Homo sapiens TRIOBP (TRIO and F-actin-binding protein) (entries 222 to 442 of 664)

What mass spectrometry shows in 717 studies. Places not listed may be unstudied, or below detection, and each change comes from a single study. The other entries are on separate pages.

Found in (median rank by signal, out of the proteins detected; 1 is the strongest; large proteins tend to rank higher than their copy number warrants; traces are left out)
  SK-HEP-1 cells  rank 1900 of 3600 (1 study)
  ovarian clear cell carcinoma cells  rank 2500 of 6100 (1 study)
  MelJuSo cells  rank 2200 of 5000 (2 studies, 390 to 4100)
  iPSC-derived myoblasts  rank 2400 of 5700 (1 study)
  bronchial epithelial cells  rank 2400 of 5500 (1 study)
  skull  rank 1800 of 3300 (1 study)
  KURAMOCHI cells  rank 2300 of 5100 (1 study)
  cancer cell lines  rank 2700 of 6900 (2 studies, 2000 to 3400)
  glioblastoma cells  rank 2700 of 6800 (4 studies, 1700 to 4300)
  colon organoids  rank 2800 of 7500 (1 study)
  SNU-C5 cells  rank 2900 of 8000 (1 study)
  LS1034 cells  rank 2900 of 7900 (1 study)
  femoral artery  rank 2000 of 3600 (1 study)
  breast  rank 2700 of 6600 (2 studies, 2600 to 2800)
  neutrophils  rank 2000 of 3800 (2 studies, 1200 to 2900)
  HCCLM3 cells  rank 2500 of 5800 (1 study)
  SW1990 cells  rank 2800 of 7000 (1 study)
  mitral valve  rank 1800 of 3000 (1 study)
  granulosa cells  rank 2300 of 4600 (3 studies, 1500 to 2800)
  A549-ACE2 cells  rank 2400 of 5300 (2 studies, 2400 to 2500)
  Ishikawa cells  rank 2500 of 5400 (2 studies, 2400 to 2500)
  urinary bladder  rank 2300 of 4600 (1 study)
  H9 embryonic stem cells  rank 2300 of 4600 (1 study)
  heart  rank 2200 of 4200 (3 studies, 1400 to 2600)
  MDA-MB-231 cells  rank 2600 of 5700 (19 studies, middle half 2000 to 3000)
  skin  rank 2400 of 5000 (4 studies, 920 to 3100)
  carotid atherosclerotic plaque  rank 2300 of 4400 (1 study)
  myotubes  rank 2100 of 3700 (2 studies, 1700 to 2400)
  colorectal tumor  rank 2800 of 6600 (2 studies, 1900 to 3700)
  A549-hACE2 cells (Homo sapiens with Severe acute respiratory syndrome coronavirus 2)  rank 2800 of 6700 (1 study)
  2102Ep cells  rank 2000 of 3200 (1 study)
  ERα-CALUX cells  rank 2400 of 4700 (1 study)
  CHME3 cells  rank 2100 of 3800 (1 study)
  A549-hACE2 cells  rank 2900 of 6700 (1 study)
  A549 cells  rank 3000 of 7200 (19 studies, middle half 2800 to 3300)
  GAMG cells  rank 2900 of 7000 (2 studies, 2400 to 3500)
  A375 cells  rank 2700 of 6100 (11 studies, middle half 2300 to 3200)
  temporal artery  rank 2300 of 4200 (1 study)
  skin organoid epidermis  rank 3000 of 7100 (1 study)
  colon mucosa  rank 2200 of 4000 (2 studies, 1800 to 2700)
  K029A cells  rank 2900 of 6600 (1 study)
  kidney organoids  rank 2300 of 4200 (1 study)
  iPSC-derived macrophages  rank 2400 of 4500 (4 studies, 1500 to 2700)
  breast tumor  rank 2300 of 4000 (4 studies, 1400 to 3400)
  articular chondrocytes  rank 3000 of 7200 (1 study)
  neuroepithelial stem cells  rank 2000 of 3200 (1 study)
  Hs 766T cells  rank 1900 of 2700 (1 study)
  glioma stem cells  rank 3300 of 8500 (2 studies, 2800 to 3800)
  Huh7 cells  rank 3100 of 7500 (8 studies, middle half 2900 to 4400)
  cervical squamous cell carcinoma cells  rank 2900 of 6300 (1 study)
  ovarian tumor  rank 3100 of 7300 (3 studies, 2900 to 3900)
  aortic valve  rank 2200 of 3800 (1 study)
  cardiac microtissue  rank 2100 of 3300 (1 study)
  iPSC-derived astrocytes  rank 3000 of 6800 (4 studies, 1200 to 3900)
  Caco-2 cells (Homo sapiens with Severe acute respiratory syndrome coronavirus 2)  rank 2900 of 6300 (2 studies, 2600 to 3200)
  blood neutrophils  rank 2300 of 4000 (5 studies, 1600 to 2900)
  liver metastasis  rank 3100 of 7000 (1 study)
  bone marrow mesenchymal progenitor cells  rank 2100 of 3500 (1 study)
  SUM159PT cells  rank 2800 of 6000 (4 studies, 1700 to 3700)
  U251 cells  rank 3000 of 6600 (2 studies, 2800 to 3200)
  SNU-387 cells  rank 2900 of 6300 (2 studies, 1600 to 4200)
  thoracic aorta  rank 3000 of 6800 (1 study)
  A549 cells (Homo sapiens with Simian adenovirus Y25 with Severe acute respiratory syndrome coronavirus 2)  rank 2900 of 6400 (1 study)
  right atrial appendage  rank 2300 of 3900 (1 study)
  cartilage chondrocytes  rank 2100 of 3100 (1 study)
  AML cells  rank 3000 of 6300 (2 studies, 2200 to 3700)
  colon cancer cells  rank 2900 of 6100 (1 study)
  brain organoids (Homo sapiens with Oropouche virus)  rank 2700 of 5200 (1 study)
  HFF cells infected with parasites (Toxoplasma gondii with Homo sapiens)  rank 2400 of 4000 (1 study)
  Ewing sarcoma cells  rank 3200 of 7300 (1 study)
  IMR-90 cells  rank 3300 of 7500 (1 study)
  BeWo b30 cells  rank 2400 of 4000 (1 study)
  CaOV3 cells  rank 2700 of 5000 (1 study)
  iPSC-derived midbrain progenitor cells  rank 3100 of 6700 (1 study)
  PC-3 cells  rank 3200 of 7200 (6 studies, 2600 to 5400)
  HK-2 cells (Homo sapiens with Severe acute respiratory syndrome coronavirus 2)  rank 2500 of 4300 (1 study)
  PANC-1 cells  rank 3400 of 7800 (3 studies, 1800 to 3500)
  HSMM-C3 cells  rank 2500 of 4100 (1 study)
  HEK293 cells  rank 3300 of 7100 (21 studies, middle half 2800 to 4200)
  MCF7 and T47D cells  rank 3400 of 7400 (1 study)
  143B cells  rank 2600 of 4500 (1 study)
  COR-L24 cells  rank 3600 of 8500 (1 study)
  MCF10A cells  rank 3300 of 7300 (4 studies, 1300 to 4700)
  iPSC-derived neuronal cells  rank 3400 of 7600 (1 study)
  cortical organoids  rank 2800 of 4900 (1 study)
  22Rv1 cells  rank 3000 of 6000 (4 studies, 2700 to 3100)
  A431 cells  rank 3500 of 8000 (2 studies, 2400 to 4600)
  U2OS cells  rank 3400 of 7400 (9 studies, middle half 2700 to 3900)
  induced pluripotent stem cells  rank 3500 of 7700 (10 studies, middle half 3200 to 3700)
  neural stem cells  rank 3600 of 8400 (2 studies, 3600 to 3700)
  cultured adipocytes  rank 3100 of 6000 (1 study)
  HPNE cells  rank 2800 of 4900 (1 study)
  OECM-1 cells  rank 3200 of 6700 (1 study)
  IGROV1 cells  rank 2900 of 5200 (1 study)
  LNCaP AI cells  rank 3300 of 6700 (1 study)
  prostate cancer organoids  rank 3400 of 7100 (1 study)
  LPS141 cells  rank 3300 of 6600 (1 study)
  hESC-derived organoids  rank 3400 of 7200 (1 study)
  kidney  rank 2700 of 4500 (3 studies, 2100 to 3800)
  A2780 cells  rank 3500 of 7600 (2 studies, 3200 to 3800)
  pancreatic cancer cells  rank 2900 of 5100 (2 studies, 2800 to 3000)
  Caco-2 cells  rank 3400 of 7100 (2 studies, 2600 to 4200)
  A375R cells  rank 3100 of 5600 (1 study)
  hepatocytes  rank 2900 of 5200 (2 studies, 2400 to 3500)
  intestinal organoid monolayers (Homo sapiens with microbial community)  rank 3300 of 6300 (1 study)
  Flp-In T-REx 293 cells  rank 3800 of 8300 (1 study)
  myocardium  rank 3200 of 6000 (1 study)
  SK-MEL-239 cells  rank 2800 of 4700 (1 study)
  SW480 cells  rank 3400 of 6700 (6 studies, 1700 to 5200)
  induced hepatocytes  rank 3200 of 5900 (1 study)
  A549-ACE2 cells (Homo sapiens with Severe acute respiratory syndrome coronavirus 2)  rank 3200 of 6000 (2 studies, 2500 to 3900)
  HEK293T cells  rank 3600 of 7300 (12 studies, middle half 2800 to 5000)
  HPAF-II cells  rank 2900 of 4900 (1 study)
  Huh7 cells (Homo sapiens with SARS coronavirus)  rank 3400 of 6500 (1 study)
  enteroids  rank 3400 of 6300 (1 study)
  DLD-1 cells  rank 3700 of 7800 (4 studies, 1600 to 5100)
  TEX cells  rank 3500 of 6800 (1 study)
  HMC3 cells  rank 3800 of 8100 (2 studies, 3300 to 4200)
  HL-60 cells  rank 3300 of 5900 (1 study)
  nasal epithelium ALI culture (Homo sapiens with Severe acute respiratory syndrome coronavirus 2)  rank 2800 of 4300 (1 study)
  N/TERT-1 keratinocytes  rank 3600 of 6900 (1 study)
  OE33 cells  rank 2900 of 4600 (2 studies, 2200 to 3600)
  KBM-7 cells  rank 3800 of 7500 (1 study)
  THP-1 cells  rank 3400 of 6100 (4 studies, 2700 to 3500)
  OVSAHO cells  rank 3100 of 5000 (1 study)
  liver  rank 3200 of 5200 (10 studies, middle half 3000 to 3300)
  THP-1 macrophages (Homo sapiens with Vaccinia virus)  rank 3700 of 7200 (1 study)
  HT-29 cells  rank 4000 of 8300 (4 studies, 1700 to 4500)
  DAOY cells  rank 3700 of 7000 (1 study)
  LNCaP cells  rank 3600 of 6600 (3 studies, 3100 to 5000)
  H1299 cells  rank 3800 of 7500 (2 studies, 3100 to 4600)
  DKFZ-BT40 cells  rank 3300 of 5600 (1 study)
  KM12L4a cells  rank 3300 of 5600 (1 study)
  nasal epithelium ALI culture  rank 2900 of 4300 (1 study)
  ES-2 cells  rank 3100 of 4800 (1 study)
  SK-N-SH cells (Homo sapiens with Severe acute respiratory syndrome coronavirus 2)  rank 3000 of 4600 (1 study)
  stem cell-derived cerebral organoids  rank 3300 of 5600 (1 study)
  KM12C cells  rank 3700 of 6800 (1 study)
  differentiated neural progenitor cells  rank 3500 of 5900 (1 study)
  MCF7 cells  rank 3600 of 6400 (13 studies, middle half 2300 to 4000)
  THP-1 macrophages  rank 3400 of 5500 (4 studies, 250 to 3800)
  MM.1S cells  rank 3900 of 7600 (2 studies, 3600 to 4300)
  neural progenitor cells  rank 3900 of 7500 (2 studies, 3500 to 4400)
  D283 Med cells  rank 4500 of 9600 (1 study)
  trophoblast stem cells  rank 3000 of 4400 (1 study)
  KM12SM cells  rank 3800 of 6700 (1 study)
  iPSC-derived neurons  rank 4100 of 8100 (3 studies, 1900 to 4600)
  SK-MEL-147 cells  rank 4100 of 8000 (1 study)
  NCI-H2030 cells  rank 3700 of 6200 (1 study)
  Ewing sarcoma xenograft tumors (Homo sapiens with Mus musculus)  rank 3500 of 5600 (1 study)
  HBEC3-KT cells  rank 3200 of 4600 (1 study)
  Panc 10.05 cells  rank 3500 of 5500 (1 study)
  anterior lens capsule  rank 3500 of 5500 (1 study)
  MEL202 R625G-DEG cells  rank 4200 of 7900 (1 study)
  SW1463 cells  rank 4400 of 8600 (1 study)
  H441 cells  rank 4100 of 7700 (2 studies, 4100 to 4200)
  pancreatic islets  rank 3600 of 5800 (2 studies, 2500 to 4700)
  iPSC-derived microglia  rank 3800 of 6500 (1 study)
  BT-474 cells  rank 3700 of 6100 (3 studies, 1900 to 4100)
  microglia  rank 4000 of 7200 (1 study)
  CD34+ hematopoietic stem/progenitor cells  rank 4000 of 7000 (1 study)
  trophectoderm-like cells  rank 4400 of 8600 (1 study)
  skin tumor  rank 3800 of 6500 (1 study)
  AGS cells  rank 3800 of 6400 (2 studies, 3600 to 4100)
  SEM cells  rank 4300 of 8100 (1 study)
  monocyte-derived macrophages  rank 3600 of 5700 (3 studies, 2900 to 4100)
  HAP1 cells  rank 4100 of 7400 (6 studies, 3300 to 4700)
  VCaP cells  rank 3800 of 6300 (2 studies, 3600 to 4000)
  LM3 cells  rank 3500 of 5300 (1 study)
  PSN1 cells  rank 4600 of 8900 (1 study)
  GSC456 glioblastoma stem cells  rank 4100 of 7000 (1 study)
  Capan-2 cells  rank 3400 of 4900 (1 study)
  VL-17A cells  rank 3800 of 6100 (1 study)
  MFM223 and MDA-MB-231 cells  rank 4100 of 6900 (1 study)
  A549 cells (Homo sapiens with Human adenovirus C serotype 5)  rank 3700 of 5600 (1 study)
  H4 cells  rank 3500 of 5100 (1 study)
  HepG2 cells  rank 4300 of 7600 (8 studies, middle half 3800 to 4500)
  SW620 cells  rank 4200 of 7300 (2 studies, 3900 to 4600)
  T-REx-293 cells  rank 4700 of 8900 (1 study)
  EGI-1 cells  rank 3800 of 5800 (1 study)
  organotypic epidermis  rank 4100 of 6700 (1 study)
  gastric cancer cell lines  rank 4300 of 7500 (1 study)
  OVCAR-3 cells  rank 4700 of 8700 (2 studies, 4300 to 5000)
  patient-derived tumoroids  rank 4200 of 6600 (1 study)
  peripheral blood mononuclear cells  rank 4100 of 6500 (2 studies, 3600 to 4600)
  iPS cells  rank 4300 of 7100 (2 studies, 2800 to 5900)
  prostate cancer cells  rank 5100 of 9600 (1 study)
  intestinal epithelial cell monolayers  rank 3800 of 5500 (1 study)
  K562 cells  rank 4700 of 8200 (2 studies, 4600 to 4700)
  A549-ACE2 cells (Homo sapiens with Severe acute respiratory syndrome-related coronavirus)  rank 3900 of 5700 (1 study)
  NALM-6 cells  rank 4800 of 8100 (1 study)
  Merkel cell carcinoma xenograft tumor (Homo sapiens with Mus musculus)  rank 5500 of 11000 (1 study)
  colorectal cancer organoids  rank 4200 of 6300 (2 studies, 4100 to 4300)
  KYSE-270 cells  rank 4800 of 8300 (1 study)
  bone marrow plasma cells  rank 4100 of 5900 (1 study)
  medulloblastoma  rank 4800 of 8200 (1 study)
  Huh7 cells (Homo sapiens with MERS coronavirus)  rank 4400 of 6900 (1 study)
  SH-SY5Y cells  rank 4800 of 8000 (10 studies, middle half 3800 to 4900)
  medulloblastoma tumor  rank 4900 of 8300 (1 study)
  LS174T cells  rank 4200 of 6000 (1 study)
  MIA PaCa-2 cells  rank 4500 of 6900 (4 studies, 3900 to 4900)
  NB1 cells  rank 5000 of 8300 (2 studies, 3200 to 6700)
  U937 cells  rank 4400 of 6400 (1 study)
  HEK293 Flp-In cells  rank 5100 of 8400 (1 study)
  OCI-Ly1 cells  rank 5000 of 7900 (1 study)
  cultured cancer cells  rank 5200 of 8300 (1 study)
  Huh7 cells (Homo sapiens with Severe acute respiratory syndrome coronavirus 2)  rank 5000 of 7600 (1 study)
  TT cells  rank 5200 of 8100 (1 study)
  Flp-In 293 cells  rank 5300 of 7700 (1 study)
  293T cells (Homo sapiens with Severe acute respiratory syndrome coronavirus 2)  rank 5300 of 7600 (1 study)
  BLM cells  rank 5300 of 7700 (1 study)
  mammary xenograft tumor (Homo sapiens with Mus musculus)  rank 5500 of 8100 (1 study)
  NCI-H660 cells  rank 6200 of 9500 (1 study)
  NCI-H929 cells  rank 5900 of 8500 (1 study)
  MAST109 cells  rank 6100 of 8700 (1 study)

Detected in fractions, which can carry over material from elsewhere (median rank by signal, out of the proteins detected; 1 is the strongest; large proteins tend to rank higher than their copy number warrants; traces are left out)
  T24 cells, extracellular matrix  rank 87 of 880 (1 study)
  J82 cells, extracellular matrix  rank 79 of 430 (1 study)
  UM-UC-3 cells, extracellular matrix  rank 120 of 650 (1 study)
  brain microvascular endothelial cells, extracellular vesicles  rank 250 of 2900 (1 study)
  fibroblasts, organelles (Homo sapiens with Murine respirovirus)  rank 500 of 6700 (1 study)
  fibroblasts, organelles  rank 510 of 6700 (1 study)